== Smc4 (Structural maintenance of chromosomes protein) in Rattus norvegicus ==

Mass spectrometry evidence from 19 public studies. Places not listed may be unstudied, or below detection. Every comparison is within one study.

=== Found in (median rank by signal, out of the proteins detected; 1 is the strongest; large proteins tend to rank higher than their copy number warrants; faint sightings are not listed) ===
• R28 cells — rank 100 of 4200 (1 study)
• thymus — rank 320 of 3800 (1 study)
• heart primordium — rank 450 of 7200 (1 study)
• primitive heart tube — rank 560 of 7100 (1 study)
• INS-1 cells — rank 480 of 5000 (1 study)
• astrocytes — rank 920 of 3700 (1 study)
• spermatocytes — rank 1000 of 4300 (1 study)
• RCS cells — rank 1000 of 3400 (1 study)
• spermatids — rank 1200 of 4200 (1 study)
• INS-1E cells — rank 1400 of 6300 (2 studies, 610 to 2300)
• Sertoli cells — rank 1600 of 4400 (1 study)
• cardiomyocytes — rank 2000 of 5500 (1 study)
• testis — rank 2500 of 5600 (1 study)
• NR8383 cells — rank 3600 of 6000 (1 study)
• cultured neuronal cells — rank 3800 of 6300 (1 study)
• hippocampus — rank 3700 of 5600 (1 study)
• spinal cord — rank 4500 of 7100 (1 study)

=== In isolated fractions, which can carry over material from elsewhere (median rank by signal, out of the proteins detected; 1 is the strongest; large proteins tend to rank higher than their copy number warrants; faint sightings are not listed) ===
• L6 myoblasts, membranes — rank 1300 of 6200 (1 study)
• INS-1E cells, membranes — rank 1600 of 9300 (1 study)
• INS-1E cells, cytoplasm — rank 1700 of 6800 (1 study)

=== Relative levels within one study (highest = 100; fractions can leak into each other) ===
• fractions of INS-1E cells: membranes 100, cytoplasm 96, whole 63, nucleus 39

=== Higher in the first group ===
• colonic epithelial cells isolated from male Wistar Munich rats | bile acid diet (1% w/w, 10 days) vs control diet | 1.4x (n=5)
• neonatal rat ventricular myocytes in culture | Tbx18 transduction vs GFP transduction | 1.6x (n=5)

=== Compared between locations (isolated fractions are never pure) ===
• femoral bone tissue of rats | defect callus with scaffold vs contralateral bone, non-diabetic rats, 21 days | 1.6x lower (n=4)
• femoral bone tissue of rats | defect callus with scaffold vs contralateral bone, diabetic rats, 21 days | 2.1x lower (n=4)
• Rattus norvegicus INS-1E cells | nucleus vs total lysate | 1.6x lower (n=3)
• Rattus norvegicus | testis vs kidney | 2.5x higher (n=4)